Streptococcus pyogenes strain PS003: proteome after 2 h in pooled human serum versus RPMI 1640

The Streptococcus pyogenes clinical isolate PS003 was grown overnight in brain heart infusion broth. Cells were then exposed for 2 h either to pooled human serum, to mimic bloodstream conditions, or to RPMI 1640 medium as the reference. Whole-cell proteins were measured by label-free SWATH mass spectrometry.

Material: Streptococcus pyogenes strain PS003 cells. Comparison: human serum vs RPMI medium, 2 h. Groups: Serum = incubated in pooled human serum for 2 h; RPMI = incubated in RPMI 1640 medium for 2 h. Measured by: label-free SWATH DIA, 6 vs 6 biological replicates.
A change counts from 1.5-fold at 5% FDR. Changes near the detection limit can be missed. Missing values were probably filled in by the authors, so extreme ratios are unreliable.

Of 1053 proteins compared, 67 were higher and 23 lower in “Serum” than in “RPMI”.

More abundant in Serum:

| id | description | factor | same direction in |
| --- | --- | --- | --- |
| WP_002988233.1 | formate C-acetyltransferase | 13× | 6/6 |
| WP_129758832.1 | YSIRK-type signal peptide-containing protein | 8.3× | 6/6 |
| WP_011527483.1 | L-lactate oxidase | 4.1× | 6/6 |
| WP_023612521.1 | peptide-methionine (R)-S-oxide reductase | 3.7× | 6/6 |
| WP_002984890.1 | DnaD domain protein | 3.2× | 6/6 |
| WP_023612169.1 | NAD(P)H-dependent oxidoreductase | 3.1× | 6/6 |
| WP_010921923.1 | pyruvate formate lyase-activating protein | 3.1× | 6/6 |
| WP_023612404.1 | D-alanyl-D-alanine carboxypeptidase | 3.1× | 6/6 |
| WP_002985505.1 | DUF1934 domain-containing protein | 3× | 6/6 |
| WP_000691758.1 | tetracycline resistance ribosomal protection protein Tet(O) | 2.8× | 6/6 |
| WP_011527678.1 | 1-acyl-sn-glycerol-3-phosphate acyltransferase | 2.8× | 6/6 |
| WP_023612439.1 | aspartate carbamoyltransferase catalytic subunit | 2.7× | 6/6 |
| WP_011017287.1 | PLP-dependent transferase | 2.7× | 6/6 |
| WP_032465531.1 | hypothetical protein | 2.6× | 6/6 |
| WP_002984115.1 | PaaI family thioesterase | 2.5× | 6/6 |
| WP_002985576.1 | hypothetical protein | 2.4× | 6/6 |
| WP_023611928.1 | heat-inducible transcriptional repressor HrcA | 2.4× | 6/6 |
| WP_023612390.1 | 3'-5' exonuclease | 2.4× | 6/6 |
| WP_011054926.1 | CopY/TcrY family copper transport repressor | 2.3× | 6/6 |
| WP_023612102.1 | phosphoribosylformylglycinamidine synthase | 2.3× | 6/6 |
| WP_010922605.1 | pyridoxal phosphate-dependent aminotransferase | 2.2× | 6/6 |
| WP_023612451.1 | NAD-dependent deacetylase | 2.1× | 6/6 |
| WP_002992549.1 | nucleoside deaminase | 2.1× | 6/6 |
| WP_023612130.1 | hypothetical protein | 1.9× | 6/6 |
| WP_023612425.1 | SEC10/PgrA surface exclusion domain-containing protein | 1.9× | 6/6 |
| WP_021340786.1 | YSIRK-targeted surface antigen transcriptional regulator | 1.9× | 6/6 |
| WP_011184383.1 | cysteine desulfurase | 1.9× | 6/6 |
| WP_050336178.1 | hypothetical protein | 1.9× | 6/6 |
| WP_023612514.1 | ATP-dependent Clp protease ATP-binding subunit | 1.8× | 6/6 |
| WP_002993300.1 | XRE family transcriptional regulator | 1.8× | 6/6 |
| WP_023612044.1 | hypothetical protein | 1.8× | 6/6 |
| WP_023612370.1 | DNA-binding protein WhiA | 1.8× | 6/6 |
| WP_023612031.1 | dihydropteroate synthase | 1.8× | 6/6 |
| WP_011528539.1 | hypothetical protein | 1.8× | 6/6 |
| WP_023611984.1 | hypothetical protein | 1.8× | 6/6 |
| WP_002986527.1 | pyrroline-5-carboxylate reductase | 1.8× | 6/6 |
| WP_023612393.1 | ribonuclease HIII | 1.7× | 6/6 |
| WP_011054768.1 | XRE family transcriptional regulator | 1.7× | 6/6 |
| WP_002985011.1 | DUF1149 family protein | 1.7× | 6/6 |
| WP_002982073.1 | L-serine ammonia-lyase, iron-sulfur-dependent, subunit alpha | 1.7× | 6/6 |
| WP_002993762.1 | acetyl-CoA carboxylase biotin carboxylase subunit | 1.7× | 6/6 |
| WP_080032254.1 | GntR family transcriptional regulator | 1.7× | 6/6 |
| WP_011106827.1 | tRNA 4-thiouridine(8) synthase ThiI | 1.7× | 6/6 |
| WP_011054631.1 | UDP-N-acetylglucosamine 1-carboxyvinyltransferase | 1.7× | 6/6 |
| WP_002985902.1 | metallophosphoesterase | 1.7× | 6/6 |
| WP_023612436.1 | DNA primase | 1.6× | 6/6 |
| WP_023612371.1 | HAD family hydrolase | 1.6× | 6/6 |
| WP_011528225.1 | N-acetylmannosamine-6-phosphate 2-epimerase | 1.6× | 6/6 |
| WP_002982821.1 | bifunctional hydroxymethylpyrimidine kinase/phosphomethylpyrimidine kinase | 1.6× | 6/6 |
| WP_002982312.1 | CtsR family transcriptional regulator | 1.6× | 6/6 |
| WP_023612485.1 | lipoate--protein ligase | 1.6× | 6/6 |
| WP_031499440.1 | ribosome maturation factor RimP | 1.6× | 6/6 |
| WP_002982075.1 | L-serine ammonia-lyase, iron-sulfur-dependent, subunit beta | 1.6× | 6/6 |
| WP_002983746.1 | 3-deoxy-7-phosphoheptulonate synthase | 1.6× | 6/6 |
| WP_002985941.1 | transcriptional repressor NrdR | 1.6× | 6/6 |
| WP_023612098.1 | phosphoribosylformylglycinamidine cyclo-ligase | 1.6× | 6/6 |
| WP_023612481.1 | tRNA pseudouridine(55) synthase TruB | 1.6× | 6/6 |
| WP_023612369.1 | GntR family transcriptional regulator | 1.6× | 6/6 |
| WP_080262851.1 | ABC-F family ATP-binding cassette domain-containing protein | 1.6× | 6/6 |
| WP_002991016.1 | primosomal protein DnaI | 1.6× | 6/6 |
| WP_082239974.1 | transaldolase | 1.6× | 6/6 |
| WP_002984920.1 | orotate phosphoribosyltransferase | 1.5× | 6/6 |
| WP_129758839.1 | DUF4065 domain-containing protein | 1.5× | 6/6 |
| WP_002995327.1 | bifunctional folylpolyglutamate synthase/dihydrofolate synthase | 1.5× | 6/6 |
| WP_023612129.1 | ribosome biogenesis GTPase Der | 1.5× | 6/6 |
| WP_020905408.1 | DUF956 family protein | 1.5× | 5/6 |
| WP_002990826.1 | hypothetical protein | 1.5× | 6/6 |

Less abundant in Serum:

| gene or accession | protein | factor | same direction in |
| --- | --- | --- | --- |
| WP_002982731.1 | type II toxin-antitoxin system RelE/ParE family toxin | 2.7× | 5/6 |
| WP_011285347.1 | bifunctional acetaldehyde-CoA/alcohol dehydrogenase | 2.5× | 6/6 |
| WP_002982442.1 | hypothetical protein | 2.5× | 6/6 |
| WP_002989626.1 | alkylphosphonate utilization protein | 2.2× | 6/6 |
| WP_002986656.1 | 50S ribosomal protein L23 | 2.1× | 6/6 |
| WP_023612213.1 | amino acid ABC transporter ATP-binding protein | 1.9× | 6/6 |
| WP_002989605.1 | DUF3862 domain-containing protein | 1.8× | 6/6 |
| WP_002985048.1 | PTS transporter subunit IIC | 1.8× | 6/6 |
| WP_129758851.1 | YSIRK-type signal peptide-containing protein | 1.8× | 6/6 |
| WP_023612043.1 | peptide ABC transporter substrate-binding protein | 1.8× | 6/6 |
| WP_023612321.1 | transporter substrate-binding domain-containing protein | 1.8× | 6/6 |
| WP_032465542.1 | CHAP domain-containing protein | 1.7× | 6/6 |
| WP_023612220.1 | protein B | 1.7× | 6/6 |
| WP_023611828.1 | hypothetical protein | 1.7× | 6/6 |
| WP_023612199.1 | M-related protein Mrp | 1.7× | 6/6 |
| WP_002986618.1 | preprotein translocase subunit SecY | 1.6× | 6/6 |
| WP_011054410.1 | YbbR-like domain-containing protein | 1.6× | 6/6 |
| WP_011284730.1 | AI-2E family transporter | 1.6× | 6/6 |
| WP_002987746.1 | type Z 30S ribosomal protein S14 | 1.6× | 6/6 |
| WP_023612189.1 | efflux RND transporter periplasmic adaptor subunit | 1.6× | 6/6 |
| WP_023611888.1 | DUF2829 domain-containing protein | 1.6× | 6/6 |
| WP_023612356.1 | LPXTG cell wall anchor domain-containing protein | 1.6× | 6/6 |
| WP_002993768.1 | MarR family transcriptional regulator | 1.5× | 6/6 |

Pyruvate formate-lyase and its activating enzyme rise strongly in serum. L-lactate oxidase, the lipid synthesis enzyme 1-acyl-sn-glycerol-3-phosphate acyltransferase and aspartate carbamoyltransferase also increase. The alcohol dehydrogenase AdhE and several surface and transport proteins, including the M-related protein Mrp, are lower in serum. This strain carries the tetracycline resistance protein Tet(O), which is also higher in serum.